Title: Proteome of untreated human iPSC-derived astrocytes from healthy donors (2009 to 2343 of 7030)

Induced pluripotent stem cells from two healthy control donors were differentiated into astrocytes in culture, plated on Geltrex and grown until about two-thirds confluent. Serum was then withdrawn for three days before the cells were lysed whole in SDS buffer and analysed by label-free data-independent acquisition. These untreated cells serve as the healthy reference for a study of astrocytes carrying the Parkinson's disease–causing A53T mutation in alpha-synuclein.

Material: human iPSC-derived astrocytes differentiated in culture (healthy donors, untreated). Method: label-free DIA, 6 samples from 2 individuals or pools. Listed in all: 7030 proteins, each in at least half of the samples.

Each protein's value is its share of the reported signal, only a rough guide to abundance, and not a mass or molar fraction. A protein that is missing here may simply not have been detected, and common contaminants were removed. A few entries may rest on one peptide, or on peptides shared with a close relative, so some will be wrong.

2009. YES1 – Tyrosine-protein kinase Yes	66 ppm
2010. POR – NADPH--cytochrome P450 reductase	66 ppm
2011. PGAM5 – Serine/threonine-protein phosphatase PGAM5, mitochondrial	65 ppm
2012. GTF2B – Transcription initiation factor IIB	65 ppm
2013. NT5DC3 – 5'-nucleotidase domain-containing protein 3	65 ppm
2014. NEU1 – Sialidase-1	65 ppm
2015. KIAA1217 – Sickle tail protein homolog	65 ppm
2016. ARSB – Arylsulfatase B	65 ppm
2017. GHITM – Growth hormone-inducible transmembrane protein	65 ppm
2018. MINK1 – Misshapen-like kinase 1	65 ppm
2019. H1-10 – Histone H1.10	65 ppm
2020. PLXNB2 – Plexin-B2	65 ppm
2021. PKN2 – Serine/threonine-protein kinase N2	65 ppm
2022. DRG1 – Developmentally-regulated GTP-binding protein 1	65 ppm
2023. CUTA – Protein CutA	65 ppm, detected in 4 of 6
2024. PRPS1 – Ribose-phosphate pyrophosphokinase 1	65 ppm
2025. USP9Y/USP9X – Ubiquitin carboxyl-terminal hydrolase 9Y	65 ppm
2026. MFN2 – Mitofusin-2	65 ppm
2027. ACAP2 – Arf-GAP with coiled-coil, ANK repeat and PH domain-containing protein 2	65 ppm
2028. HIGD1A – HIG1 domain family member 1A, mitochondrial	65 ppm
2029. CNPY3 – Protein canopy homolog 3	65 ppm
2030. MYH7B – Myosin-7B	65 ppm, detected in 5 of 6
2031. CZIB – CXXC motif containing zinc binding protein	65 ppm
2032. DARS2 – Aspartate--tRNA ligase, mitochondrial	65 ppm
2033. MTA2 – Metastasis-associated protein MTA2	65 ppm
2034. UVRAG – UV radiation resistance-associated gene protein	65 ppm
2035. UBE2K – Ubiquitin-conjugating enzyme E2 K	64 ppm
2036. PITHD1 – PITH domain-containing protein 1	64 ppm
2037. FHOD1 – FH1/FH2 domain-containing protein 1	64 ppm
2038. MAVS – Mitochondrial antiviral-signaling protein	64 ppm
2039. RAB32 – Ras-related protein Rab-32	64 ppm
2040. GNB4 – Guanine nucleotide-binding protein subunit beta-4	64 ppm
2041. BCAT2 – Branched-chain-amino-acid aminotransferase, mitochondrial	64 ppm
2042. DTX3L – E3 ubiquitin-protein ligase DTX3L	64 ppm
2043. POGLUT1 – Protein O-glucosyltransferase 1	64 ppm
2044. YIPF5 – Protein YIPF5	64 ppm
2045. VAMP3 – Vesicle-associated membrane protein 3	64 ppm
2046. ASCC3 – Activating signal cointegrator 1 complex subunit 3	64 ppm
2047. ATXN10 – Ataxin-10	64 ppm
2048. NAXE – NAD(P)H-hydrate epimerase	64 ppm
2049. YIF1B – Protein YIF1B	64 ppm
2050. AP3S1 – AP-3 complex subunit sigma-1	64 ppm
2051. RAB3GAP1 – Rab3 GTPase-activating protein catalytic subunit	64 ppm
2052. CPD – Carboxypeptidase D	64 ppm
2053. PPIC – Peptidyl-prolyl cis-trans isomerase C	64 ppm
2054. GMDS – GDP-mannose 4,6 dehydratase	64 ppm
2055. GNL3 – Guanine nucleotide-binding protein-like 3	64 ppm
2056. FRMD8 – FERM domain-containing protein 8	64 ppm
2057. ADPRS – ADP-ribosylhydrolase ARH3	64 ppm
2058. GNA13 – Guanine nucleotide-binding protein subunit alpha-13	64 ppm
2059. NELFE – Negative elongation factor E	64 ppm
2060. SAFB – Scaffold attachment factor B1	64 ppm
2061. SH3GLB1 – Endophilin-B1	63 ppm
2062. PAPSS2 – Bifunctional 3'-phosphoadenosine 5'-phosphosulfate synthase 2	63 ppm
2063. UTRN – Utrophin	63 ppm
2064. EXOC4 – Exocyst complex component 4	63 ppm
2065. LTBP1 – Latent-transforming growth factor beta-binding protein 1	63 ppm
2066. CSRP2 – Cysteine and glycine-rich protein 2	63 ppm
2067. SEPTIN8 – Septin-8	63 ppm
2068. ECI1 – Enoyl-CoA delta isomerase 1, mitochondrial	63 ppm
2069. PIGT – GPI-anchor transamidase component PIGT	63 ppm
2070. RGPD3 – RanBP2-like and GRIP domain-containing protein 3	63 ppm
2071. ACAD8 – Isobutyryl-CoA dehydrogenase, mitochondrial	63 ppm
2072. CD9 – CD9 antigen	63 ppm
2073. USP39 – Ubiquitin carboxyl-terminal hydrolase 39	63 ppm
2074. LAMTOR4 – Ragulator complex protein LAMTOR4	63 ppm
2075. NOLC1 – Nucleolar and coiled-body phosphoprotein 1	63 ppm
2076. SLC7A5 – Large neutral amino acids transporter small subunit 1	63 ppm
2077. HMGCL – Hydroxymethylglutaryl-CoA lyase, mitochondrial	63 ppm
2078. STUB1 – E3 ubiquitin-protein ligase CHIP	63 ppm
2079. UACA – Uveal autoantigen with coiled-coil domains and ankyrin repeats	63 ppm
2080. FUNDC2 – FUN14 domain-containing protein 2	63 ppm
2081. TM7SF2 – Delta(14)-sterol reductase TM7SF2	63 ppm, detected in 5 of 6
2082. PPME1 – Protein phosphatase methylesterase 1	63 ppm
2083. RABGAP1L – Rab GTPase-activating protein 1-like	63 ppm
2084. NUMB – Protein numb homolog	63 ppm
2085. CORO7 – Coronin-7	63 ppm
2086. PPP2R5D – Serine/threonine-protein phosphatase 2A 56 kDa regulatory subunit delta isoform	63 ppm
2087. NASP – Nuclear autoantigenic sperm protein	63 ppm
2088. CUL4A/CUL4B – Cullin-4A	63 ppm
2089. RAB29/RAB38/RAB32 – Ras-related protein Rab-7L1	62 ppm
2090. HEBP2 – Heme-binding protein 2	62 ppm
2091. AVL9 – Late secretory pathway protein AVL9 homolog	62 ppm
2092. WDR44 – WD repeat-containing protein 44	62 ppm
2093. TFAM – Transcription factor A, mitochondrial	62 ppm
2094. RTN3 – Reticulon-3	62 ppm
2095. MRTFB – Myocardin-related transcription factor B	62 ppm
2096. DTYMK – Thymidylate kinase	62 ppm
2097. PFN3 – Profilin-3	62 ppm
2098. ADAMTSL1 – ADAMTS-like protein 1	62 ppm
2099. MACROH2A2 – Core histone macro-H2A.2	62 ppm
2100. PAK4 – Serine/threonine-protein kinase PAK 4	62 ppm
2101. GTF2F1 – General transcription factor IIF subunit 1	62 ppm
2102. ARL6IP1 – ADP-ribosylation factor-like protein 6-interacting protein 1	62 ppm
2103. EGFR – Epidermal growth factor receptor	62 ppm
2104. RAB31/RAB22A – Ras-related protein Rab-31	62 ppm
2105. CASP6 – Caspase-6	62 ppm
2106. TAPBP – Tapasin	62 ppm
2107. SNRNP40 – U5 small nuclear ribonucleoprotein 40 kDa protein	62 ppm
2108. STXBP1 – Syntaxin-binding protein 1	62 ppm
2109. COASY – Bifunctional coenzyme A synthase	62 ppm
2110. TMEM115 – Transmembrane protein 115	62 ppm
2111. SLC25A10 – Mitochondrial dicarboxylate carrier	62 ppm
2112. GOLGA4 – Golgin subfamily A member 4	61 ppm
2113. NDUFA8 – NADH dehydrogenase [ubiquinone] 1 alpha subcomplex subunit 8	61 ppm
2114. COPE – Coatomer subunit epsilon	61 ppm
2115. ABI1 – Abl interactor 1	61 ppm
2116. ROCK1 – Rho-associated protein kinase 1	61 ppm
2117. POLR1C – DNA-directed RNA polymerases I and III subunit RPAC1	61 ppm
2118. POLDIP2 – Polymerase delta-interacting protein 2	61 ppm
2119. CERS2 – Ceramide synthase 2	61 ppm
2120. PLTP – Phospholipid transfer protein	61 ppm
2121. ITGA6 – Integrin alpha-6	61 ppm
2122. PPM1F – Protein phosphatase 1F	61 ppm
2123. RABL6 – Rab-like protein 6	61 ppm
2124. MRPL58 – Large ribosomal subunit protein mL62	61 ppm
2125. DNAJC13 – DnaJ homolog subfamily C member 13	61 ppm
2126. SLC12A2 – Solute carrier family 12 member 2	61 ppm
2127. TRAPPC11 – Trafficking protein particle complex subunit 11	61 ppm
2128. NUP133 – Nuclear pore complex protein Nup133	61 ppm
2129. TPMT – Thiopurine S-methyltransferase	61 ppm
2130. ATP5ME – ATP synthase F(0) complex subunit e, mitochondrial	61 ppm
2131. PTK2 – Focal adhesion kinase 1	61 ppm
2132. UBLCP1 – Ubiquitin-like domain-containing CTD phosphatase 1	61 ppm
2133. RABGAP1 – Rab GTPase-activating protein 1	61 ppm
2134. PAWR – PRKC apoptosis WT1 regulator protein	61 ppm
2135. CTNNB1 – Catenin beta-1	61 ppm
2136. RETREG3 – Reticulophagy regulator 3	61 ppm
2137. EIF2AK4 – eIF-2-alpha kinase GCN2	61 ppm
2138. LMCD1 – LIM and cysteine-rich domains protein 1	61 ppm
2139. AGPAT3 – 1-acyl-sn-glycerol-3-phosphate acyltransferase gamma	61 ppm
2140. NOTCH2 – Neurogenic locus notch homolog protein 2	61 ppm
2141. EPB41L3 – Band 4.1-like protein 3	61 ppm
2142. CLPP – ATP-dependent Clp protease proteolytic subunit, mitochondrial	61 ppm
2143. VPS26B – Vacuolar protein sorting-associated protein 26B	60 ppm
2144. HCFC1 – Host cell factor 1	60 ppm
2145. EPS8L2 – Epidermal growth factor receptor kinase substrate 8-like protein 2	60 ppm
2146. PES1 – Pescadillo homolog	60 ppm
2147. PCDHGC3/PCDHGB4/PCDHGB7/… – Protocadherin gamma-C3	60 ppm
2148. PNPT1 – Polyribonucleotide nucleotidyltransferase 1, mitochondrial	60 ppm
2149. OCIAD1 – OCIA domain-containing protein 1	60 ppm
2150. ATP5MF – ATP synthase F(0) complex subunit f, mitochondrial	60 ppm
2151. COL1A2 – Collagen alpha-2(I) chain	60 ppm
2152. HMGCS2/HMGCS1 – Hydroxymethylglutaryl-CoA synthase, mitochondrial	60 ppm
2153. FAHD2B/FAHD2A – Oxaloacetate tautomerase FAHD2B, mitochondrial	60 ppm
2154. UBE2I – SUMO-conjugating enzyme UBC9	60 ppm
2155. UBA3 – NEDD8-activating enzyme E1 catalytic subunit	60 ppm
2156. ASL – Argininosuccinate lyase	60 ppm
2157. SMARCB1 – SWI/SNF-related matrix-associated actin-dependent regulator of chromatin subfamily B member 1	60 ppm
2158. NAGLU – Alpha-N-acetylglucosaminidase	60 ppm
2159. YIF1A – Protein YIF1A	60 ppm
2160. GYS1 – Glycogen [starch] synthase, muscle	60 ppm
2161. PPAT – Amidophosphoribosyltransferase	60 ppm
2162. DNAJC9 – DnaJ homolog subfamily C member 9	60 ppm
2163. CUL3 – Cullin-3	60 ppm
2164. NUP205 – Nuclear pore complex protein Nup205	60 ppm
2165. PUS3 – tRNA pseudouridine(38/39) synthase	60 ppm
2166. MRPL13 – Large ribosomal subunit protein uL13m	60 ppm
2167. SEC24A – Protein transport protein Sec24A	60 ppm
2168. OPA1 – Dynamin-like GTPase OPA1, mitochondrial	60 ppm
2169. ABHD16A – Phosphatidylserine lipase ABHD16A	60 ppm
2170. RBM12 – RNA-binding protein 12	60 ppm
2171. ALG1 – Chitobiosyldiphosphodolichol beta-mannosyltransferase	59 ppm
2172. VPS18 – Vacuolar protein sorting-associated protein 18 homolog	59 ppm
2173. CHMP2A – Charged multivesicular body protein 2a	59 ppm
2174. MCM4 – DNA replication licensing factor MCM4	59 ppm
2175. PYCR2 – Pyrroline-5-carboxylate reductase 2	59 ppm
2176. DCXR – L-xylulose reductase	59 ppm
2177. MSI2 – RNA-binding protein Musashi homolog 2	59 ppm
2178. SNU13 – NHP2-like protein 1	59 ppm
2179. DHRS4 – Dehydrogenase/reductase SDR family member 4	59 ppm
2180. SRC – Proto-oncogene tyrosine-protein kinase Src	59 ppm
2181. CD99 – CD99 antigen	59 ppm
2182. MAPK3/MAPK1 – Mitogen-activated protein kinase 3	59 ppm
2183. STAU1 – Double-stranded RNA-binding protein Staufen homolog 1	59 ppm
2184. TLN2 – Talin-2	59 ppm
2185. BANF1 – Barrier-to-autointegration factor	59 ppm
2186. RIC8A – Chaperone Ric-8A	59 ppm
2187. LRIF1 – Ligand-dependent nuclear receptor-interacting factor 1	59 ppm
2188. THSD4 – Thrombospondin type-1 domain-containing protein 4	59 ppm
2189. MGAT2 – Alpha-1,6-mannosyl-glycoprotein 2-beta-N-acetylglucosaminyltransferase	59 ppm
2190. TRIP6 – Thyroid receptor-interacting protein 6	59 ppm
2191. MTMR11 – Myotubularin-related protein 11	59 ppm
2192. WBP11 – WW domain-binding protein 11	59 ppm
2193. GNAQ – Guanine nucleotide-binding protein G(q) subunit alpha	59 ppm
2194. STK10 – Serine/threonine-protein kinase 10	59 ppm
2195. PDPR – Pyruvate dehydrogenase phosphatase regulatory subunit, mitochondrial	59 ppm
2196. GUK1 – Guanylate kinase	59 ppm
2197. LMAN2L – VIP36-like protein	59 ppm
2198. GTPBP1 – GTP-binding protein 1	59 ppm
2199. ECHDC1 – Ethylmalonyl-CoA decarboxylase	59 ppm
2200. MTR – Methionine synthase	58 ppm
2201. TMEM245 – Transmembrane protein 245	58 ppm
2202. MRPL4 – Large ribosomal subunit protein uL4m	58 ppm
2203. STAM – Signal transducing adapter molecule 1	58 ppm
2204. SLAIN2 – SLAIN motif-containing protein 2	58 ppm
2205. CALCOCO1 – Calcium-binding and coiled-coil domain-containing protein 1	58 ppm
2206. TRAM2 – Translocating chain-associated membrane protein 2	58 ppm
2207. NCK1 – SH2/SH3 adapter protein NCK1	58 ppm
2208. KDM3B – Lysine-specific demethylase 3B	58 ppm
2209. EXOSC10 – Exosome complex component 10	58 ppm
2210. TMA7 – Translation machinery-associated protein 7	58 ppm
2211. MOXD1 – DBH-like monooxygenase protein 1	58 ppm
2212. TEX10 – Testis-expressed protein 10	58 ppm
2213. CLCN6 – H(+)/Cl(-) exchange transporter 6	58 ppm
2214. NME3 – Nucleoside diphosphate kinase 3	58 ppm
2215. CLASP1 – CLIP-associating protein 1	58 ppm
2216. GALK1 – Galactokinase	58 ppm
2217. TBC1D17 – TBC1 domain family member 17	58 ppm
2218. LBR – Delta(14)-sterol reductase LBR	58 ppm
2219. BAG6 – Large proline-rich protein BAG6	58 ppm
2220. CDC34/UBE2R2 – Ubiquitin-conjugating enzyme E2 R1	58 ppm
2221. CCN1 – CCN family member 1	58 ppm
2222. GMPR/GMPR2 – GMP reductase 1	57 ppm
2223. NFS1 – Cysteine desulfurase	57 ppm
2224. SUMF1 – Formylglycine-generating enzyme	57 ppm
2225. SF3A2 – Splicing factor 3A subunit 2	57 ppm
2226. SORBS2 – Sorbin and SH3 domain-containing protein 2	57 ppm
2227. RNF25 – E3 ubiquitin-protein ligase RNF25	57 ppm
2228. PCNP – PEST proteolytic signal-containing nuclear protein	57 ppm
2229. RAB3GAP2 – Rab3 GTPase-activating protein non-catalytic subunit	57 ppm
2230. ILVBL – 2-hydroxyacyl-CoA lyase 2	57 ppm
2231. ZC3H15 – Zinc finger CCCH domain-containing protein 15	57 ppm
2232. MRPL1 – Large ribosomal subunit protein uL1m	57 ppm
2233. CARS2 – Probable cysteine--tRNA ligase, mitochondrial	57 ppm
2234. KRAS – GTPase KRas	57 ppm
2235. AARSD1 – Alanyl-tRNA editing protein Aarsd1	57 ppm
2236. SYPL1 – Synaptophysin-like protein 1	57 ppm
2237. WDFY1 – WD repeat and FYVE domain-containing protein 1	57 ppm
2238. STEAP3 – Metalloreductase STEAP3	57 ppm
2239. WASHC2A/WASHC2C – WASH complex subunit 2A	57 ppm
2240. MT-ND4 – NADH-ubiquinone oxidoreductase chain 4	57 ppm
2241. DLG5 – Disks large homolog 5	57 ppm
2242. CFAP20 – Cilia- and flagella-associated protein 20	57 ppm
2243. SMAP – Small acidic protein	57 ppm
2244. PTPN23 – Tyrosine-protein phosphatase non-receptor type 23	57 ppm
2245. TTLL12 – Tubulin--tyrosine ligase-like protein 12	57 ppm
2246. THOP1 – Thimet oligopeptidase	57 ppm
2247. REEP3 – Receptor expression-enhancing protein 3	57 ppm
2248. CPSF1 – Cleavage and polyadenylation specificity factor subunit 1	57 ppm
2249. GMFB – Glia maturation factor beta	57 ppm
2250. PPIG – Peptidyl-prolyl cis-trans isomerase G	57 ppm
2251. TMEM192 – Transmembrane protein 192	57 ppm
2252. POLR2B – DNA-directed RNA polymerase II subunit RPB2	57 ppm
2253. SLC44A2 – Choline transporter-like protein 2	56 ppm
2254. MIA3 – Transport and Golgi organization protein 1 homolog	56 ppm
2255. ISCU – Iron-sulfur cluster assembly enzyme ISCU	56 ppm
2256. VPS4A – Vacuolar protein sorting-associated protein 4A	56 ppm
2257. FNDC3A – Fibronectin type-III domain-containing protein 3A	56 ppm
2258. TIMM50 – Mitochondrial import inner membrane translocase subunit TIM50	56 ppm
2259. RTF1 – RNA polymerase-associated protein RTF1 homolog	56 ppm
2260. FAM114A2 – Protein FAM114A2	56 ppm
2261. CLCC1 – Chloride channel CLIC-like protein 1	56 ppm
2262. BORCS6 – BLOC-1-related complex subunit 6	56 ppm, detected in 5 of 6
2263. LPAR1 – Lysophosphatidic acid receptor 1	56 ppm
2264. ZC3H18 – Zinc finger CCCH domain-containing protein 18	56 ppm
2265. MPRIP – Myosin phosphatase Rho-interacting protein	56 ppm
2266. SEC24B – Protein transport protein Sec24B	56 ppm
2267. SERPINF1 – Pigment epithelium-derived factor	56 ppm
2268. CCDC25 – Coiled-coil domain-containing protein 25	56 ppm
2269. GGH – Gamma-glutamyl hydrolase	56 ppm
2270. NDUFA9 – NADH dehydrogenase [ubiquinone] 1 alpha subcomplex subunit 9, mitochondrial	56 ppm
2271. CST3 – Cystatin-C	56 ppm
2272. RIN1 – Ras and Rab interactor 1	56 ppm
2273. CHMP2B – Charged multivesicular body protein 2b	56 ppm
2274. RAB23 – Ras-related protein Rab-23	56 ppm
2275. P3H4 – Endoplasmic reticulum protein SC65	56 ppm
2276. BCAM – Basal cell adhesion molecule	56 ppm
2277. NDUFA13 – NADH dehydrogenase [ubiquinone] 1 alpha subcomplex subunit 13	56 ppm
2278. MYO18A – Unconventional myosin-XVIIIa	56 ppm
2279. YLPM1 – YLP motif-containing protein 1	56 ppm
2280. WLS – Protein wntless homolog	56 ppm
2281. SLFN5 – Schlafen family member 5	56 ppm
2282. PIPSL/PSMD4 – Putative PIP5K1A and PSMD4-like protein	56 ppm
2283. PCBD1 – Pterin-4-alpha-carbinolamine dehydratase	56 ppm
2284. DEGS1 – Sphingolipid delta(4)-desaturase DES1	56 ppm
2285. CBX1 – Chromobox protein homolog 1	56 ppm
2286. PABPC3 – Polyadenylate-binding protein 3	56 ppm, detected in 4 of 6
2287. LSM14A – Protein LSM14 homolog A	55 ppm
2288. GTPBP4 – GTP-binding protein 4	55 ppm
2289. CORO6/CORO1C – Coronin-6	55 ppm, detected in 5 of 6
2290. SRPX – Sushi repeat-containing protein SRPX	55 ppm
2291. NCBP2 – Nuclear cap-binding protein subunit 2	55 ppm
2292. EIF1 – Eukaryotic translation initiation factor 1	55 ppm
2293. HDAC2 – Histone deacetylase 2	55 ppm
2294. ARMCX1 – Armadillo repeat-containing X-linked protein 1	55 ppm
2295. CUL5 – Cullin-5	55 ppm
2296. ARMCX3 – Armadillo repeat-containing X-linked protein 3	55 ppm
2297. ERLEC1 – Endoplasmic reticulum lectin 1	55 ppm
2298. ARL6IP4 – ADP-ribosylation factor-like protein 6-interacting protein 4	55 ppm
2299. ACOT13 – Acyl-coenzyme A thioesterase 13	55 ppm
2300. RUFY3/RUFY2/RUFY1 – Protein RUFY3	55 ppm
2301. CACNA2D1 – Voltage-dependent calcium channel subunit alpha-2/delta-1	55 ppm
2302. OPTN – Optineurin	55 ppm
2303. CERS6/CERS5 – Ceramide synthase 6	55 ppm, detected in 5 of 6
2304. NACC1 – Nucleus accumbens-associated protein 1	55 ppm
2305. MRPL38 – Large ribosomal subunit protein mL38	55 ppm
2306. GULP1 – PTB domain-containing engulfment adapter protein 1	55 ppm
2307. ATP6V1G1 – V-type proton ATPase subunit G 1	55 ppm
2308. FOCAD – Focadhesin	55 ppm
2309. UBE4B – Ubiquitin conjugation factor E4 B	55 ppm
2310. B2M – Beta-2-microglobulin	55 ppm
2311. SERINC1 – Serine incorporator 1	55 ppm
2312. EBNA1BP2 – Probable rRNA-processing protein EBP2	55 ppm
2313. LDLR – Low-density lipoprotein receptor	55 ppm
2314. SCARB1 – Scavenger receptor class B member 1	55 ppm
2315. TOR1B – Torsin-1B	55 ppm
2316. CLPX – ATP-dependent clpX-like chaperone, mitochondrial	55 ppm
2317. MYO5A – Unconventional myosin-Va	54 ppm
2318. TWIST2 – Twist-related protein 2	54 ppm
2319. TSC22D2/TSC22D1/TSC22D4 – TSC22 domain family protein 2	54 ppm
2320. DHRS7 – Dehydrogenase/reductase SDR family member 7	54 ppm
2321. SNX12 – Sorting nexin-12	54 ppm
2322. RANBP3 – Ran-binding protein 3	54 ppm
2323. PPP2CA – Serine/threonine-protein phosphatase 2A catalytic subunit alpha isoform	54 ppm
2324. CERT1 – Ceramide transfer protein	54 ppm
2325. GNPNAT1 – Glucosamine 6-phosphate N-acetyltransferase	54 ppm
2326. AAMP – Angio-associated migratory cell protein	54 ppm
2327. SNW1 – SNW domain-containing protein 1	54 ppm
2328. NEK9 – Serine/threonine-protein kinase Nek9	54 ppm
2329. TBC1D2 – TBC1 domain family member 2A	54 ppm
2330. TMEM184C – Transmembrane protein 184C	54 ppm
2331. HMGN4 – High mobility group nucleosome-binding domain-containing protein 4	54 ppm
2332. CHLSN – Protein cholesin	54 ppm
2333. SELENBP1 – Methanethiol oxidase	54 ppm
2334. MCM6 – DNA replication licensing factor MCM6	54 ppm
2335. ELOVL5 – Very long chain fatty acid elongase 5	54 ppm
2336. RRP1B – Ribosomal RNA processing protein 1 homolog B	54 ppm
2337. CD276 – CD276 antigen	54 ppm
2338. MAP7D3 – MAP7 domain-containing protein 3	54 ppm
2339. UBE2E1/UBE2E3/UBE2E2 – Ubiquitin-conjugating enzyme E2 E1	54 ppm
2340. NBAS – NBAS subunit of NRZ tethering complex	54 ppm
2341. KPNA1 – Importin subunit alpha-5	54 ppm
2342. OSBPL8 – Oxysterol-binding protein-related protein 8	54 ppm
2343. UBE3C – Ubiquitin-protein ligase E3C	54 ppm